== Thioredoxin reductase (LOC100283742), Zea mays [B7ZY93] ==

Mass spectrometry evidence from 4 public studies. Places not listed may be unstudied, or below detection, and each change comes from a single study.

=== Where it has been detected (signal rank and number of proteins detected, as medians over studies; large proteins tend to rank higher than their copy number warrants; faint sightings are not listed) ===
- root (Zea mays with Herbaspirillum seropedicae)	#440 of 1000 (1 study)
- root	#920 of 2200 (1 study)
- leaf	#1000 of 1600 (2 studies, 860 to 1100)